# rpsB, Small ribosomal subunit protein uS2 in Enterococcus faecalis

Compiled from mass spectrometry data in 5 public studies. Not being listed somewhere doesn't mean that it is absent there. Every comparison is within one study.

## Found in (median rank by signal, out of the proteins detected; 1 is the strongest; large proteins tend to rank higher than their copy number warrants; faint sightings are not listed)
  cultured cells; no. 45 of 1700 (3 studies, 43 to 220)
  biofilm (Proteus mirabilis with Enterococcus faecalis); no. 130 of 5000 (1 study)

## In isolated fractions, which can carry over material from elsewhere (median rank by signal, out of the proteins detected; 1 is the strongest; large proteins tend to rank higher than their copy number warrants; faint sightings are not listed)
  cultured cells, soluble fraction; no. 33 of 1500 (1 study)